UTP--glucose-1-phosphate uridylyltransferase (UGP1), Saccharomyces cerevisiae

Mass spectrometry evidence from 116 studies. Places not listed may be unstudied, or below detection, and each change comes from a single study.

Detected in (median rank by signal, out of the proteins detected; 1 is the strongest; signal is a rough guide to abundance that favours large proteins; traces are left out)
  meiotic cells | #170 of 2600 (1 study)
  cultured cells | #230 of 2600 (99 studies, middle half 160 to 330)
  colonies | #340 of 2500 (1 study)
  yeast bread (Triticum aestivum with Saccharomyces cerevisiae) | #340 of 1400 (1 study)

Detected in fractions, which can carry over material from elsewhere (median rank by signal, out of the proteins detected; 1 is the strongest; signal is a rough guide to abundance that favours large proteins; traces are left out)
  cultured cells, crude membranes | #75 of 3500 (1 study)
  cultured cells, nucleus | #100 of 3400 (1 study)
  cultured cells, 24,000 g pellet | #120 of 3400 (1 study)
  cultured cells, 12,000 g pellet | #130 of 3600 (1 study)
  cultured cells, 78,000 g pellet | #140 of 2800 (1 study)
  cultured cells, 6,000 g pellet | #200 of 4000 (1 study)
  cultured cells, insoluble fraction | #280 of 3000 (2 studies, 190 to 360)
  cultured cells, monosome fraction F1 | #180 of 1000 (1 study)
  cultured cells, polysome fraction F2 (disomes) | #180 of 920 (1 study)
  cultured cells, soluble fraction | #280 of 2200 (4 studies, 180 to 340)
  cultured cells, polysome fraction F3 | #190 of 840 (1 study)
  cultured cells, polysome fraction F4 | #200 of 810 (1 study)
  cultured cells, heavy polysome fraction F5 | #190 of 680 (1 study)
  cultured cells, vacuoles | #260 of 1200 (3 studies, 240 to 270)
  cultured cells, 3,000 g pellet | #520 of 3900 (1 study)
  cultured cells, cytosol | #440 of 2600 (1 study)
  cultured cells, chromatin | #760 of 4600 (1 study)
  cultured cells, mitochondria | #660 of 3000 (3 studies, 540 to 710)
  cultured cells, 1,000 g pellet | #790 of 3900 (1 study)

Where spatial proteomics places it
  cytosol | yeast cells

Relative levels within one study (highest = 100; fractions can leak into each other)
  fractions of cultured cells: whole 100, crude membranes 85, ER membranes, Rtn1 immunoisolation 18, carbonate-washed membranes 8
  fractions of cultured cells: 50 kDa filter retentate 100, 100 kDa filter retentate 81, 30 kDa filter retentate 15
  fractions of cultured cells: 24,000 g pellet 100, 78,000 g pellet 83, 12,000 g pellet 75, 6,000 g pellet 52, down to 1,000 g pellet 11

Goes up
  soluble fraction of Saccharomyces cerevisiae cultures | 37 °C for 30 min vs 25 °C | 2.5× (n=6)
  soluble fraction of Saccharomyces cerevisiae cultures | 42 °C for 30 min vs 25 °C | 1.8× (n=6)
  soluble fraction of Saccharomyces cerevisiae cultures | 37 °C for 30 min then recovery at 25 °C vs 25 °C | 2.8× (n=3)
  soluble fraction of Saccharomyces cerevisiae cultures | 42 °C for 30 min then recovery at 25 °C vs 25 °C | 1.8× (n=3)
  Saccharomyces cerevisiae chemostat cultures at dilution rate 0.2 per hour | nitrogen limitation (C/N 30) vs carbon limitation | 1.4× (n=2)
  Saccharomyces cerevisiae chemostat cultures at dilution rate 0.2 per hour | nitrogen limitation (C/N 50) vs carbon limitation | 1.6× (n=2)
  Saccharomyces cerevisiae cells in culture, treated with bortezomib | heat stress 37 °C for 30 min vs 25 °C, both with bortezomib | 2.4× (n=3)
  Saccharomyces cerevisiae cells | 42 °C for 60 min vs 25 °C, wild type | 1.6× (n=3)
  Saccharomyces cerevisiae cells | 37 °C for 60 min vs 25 °C, wild type | 2.1× (n=3)
  Saccharomyces cerevisiae anchor-away strain cells | 42 °C for 30 min vs 25 °C, control strain | 2.2× (n=3)
  Saccharomyces cerevisiae BY4741 yeast cells | spe1 deletion vs wild type, both under 6 h nitrogen starvation | 1.8× (n=4)
  Saccharomyces cerevisiae BY4741 cells grown in YPD | 41°C for 4 h vs 25°C, in wild-type | 2.7× (n=3)
  formaldehyde cross-linked total lysate (low-speed clarified) of Saccharomyces cerevisiae cells expressing Myc-tagged Tpk3 | heat stress (39 C) vs unstressed | 1.7× (n=3)
  high-speed sedimentation fractions of cross-linked lysate of Saccharomyces cerevisiae cells expressing Myc-tagged Tpk3 | heat stress (39 C) vs unstressed, supernatant fraction | 1.6× (n=3)
  mitochondria isolated from Saccharomyces cerevisiae YPH499 cells | 37 °C vs 23 °C in wild type | 1.8× (n=4)

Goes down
  Saccharomyces cerevisiae P1 strain colonies grown 4 days on GMA medium | psr1 psr2 double deletion vs wild type | 1.6× (n=3)
  Saccharomyces cerevisiae yeast cells in beer fermentation | 24 h vs start of fermentation | 1.7× (n=2)
  Saccharomyces cerevisiae cells | Hsf1 depletion with Msn2/Msn4 deletion vs wild type, at 37 °C for 60 min | 2.3× (n=3)
  Saccharomyces cerevisiae cells | Hsf1 depletion with Msn2/Msn4 deletion vs wild type, at 42 °C for 60 min | 2.2× (n=3)
  Saccharomyces cerevisiae anchor-away strain cells | Hsf1 depletion with Msn2/Msn4 deletion vs control strain, at 37 °C for 30 min | 3.2× (n=3)
  Saccharomyces cerevisiae anchor-away strain cells | Hsf1 depletion with Msn2/Msn4 deletion vs control strain, at 42 °C for 30 min | 2.6× (n=3)
  Saccharomyces cerevisiae W303-derived yeast cells | pho81 deletion vs wild type, both under phosphate starvation | 1.6× (n=3)
  Saccharomyces cerevisiae W303-derived yeast cells | atg13 pho81 double deletion vs wild type, both under phosphate starvation | 1.6× (n=3)
  whole cells of Saccharomyces cerevisiae strain BY4741 | oleate vs glucose as carbon source | 2.2× (n=4)

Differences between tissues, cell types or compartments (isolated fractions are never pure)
  high-speed sedimentation fractions of cross-linked lysate of Saccharomyces cerevisiae cells expressing Myc-tagged Tpk3 | pellet vs supernatant fraction, unstressed | 7.5× lower (n=3)
  Saccharomyces cerevisiae cells expressing Elo3 bait grown in SCD complete medium | Elo3-isolated ER membranes vs whole cell lysate | 3.6× lower (n=3)
  Saccharomyces cerevisiae cells expressing Rtn1 bait grown in SCD complete medium | Rtn1-isolated ER membranes vs whole cell lysate | 3.1× lower (n=3)

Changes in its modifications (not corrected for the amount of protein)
  S11 phosphorylation (P32861): Saccharomyces cerevisiae cells grown in SD medium | PKA inhibitor vs untreated, in exponential growth | 4.3× lower (n=3)
  S11 phosphorylation (P32861): Saccharomyces cerevisiae cells grown in SD medium | 8 days of starvation vs exponential growth, both untreated | 3.6× lower (n=3)
  S11 phosphorylation (P32861): Saccharomyces cerevisiae cells grown in SD medium | heat shock vs exponential growth, both untreated | 17× lower (n=3)
  S11 phosphorylation (P32861): Saccharomyces cerevisiae BY4741 cells | starvation vs exponential growth | 8.2× higher (n=2)
  S37 phosphorylation (P32861): Saccharomyces cerevisiae wild-type cells grown in synthetic dextrose complete medium | nitrogen starvation vs exponential growth, wild type | 1.6× higher (n=6)
  S38 phosphorylation (P32861): Saccharomyces cerevisiae cells grown in synthetic dextrose complete medium | rapamycin for 1 h vs untreated, in npr1 deletion cells | 1.6× higher (n=3)
  S79 phosphorylation (P32861): Saccharomyces cerevisiae cells grown in synthetic dextrose complete medium | rapamycin for 1 h vs untreated, in npr1 deletion cells | 1.7× higher (n=3)
  S79 phosphorylation (P32861): Saccharomyces cerevisiae cells grown in SD medium | 8 days of starvation vs exponential growth, both untreated | quantified only in day 8 untreated (n=3)
  S79 phosphorylation (P32861): Saccharomyces cerevisiae cells grown in SD medium | heat shock vs exponential growth, both untreated | quantified only in heat shock untreated (n=3)
  Y13 phosphorylation (P32861): Saccharomyces cerevisiae cells grown in SD medium | heat shock vs exponential growth, both untreated | quantified only in exponential untreated (n=3)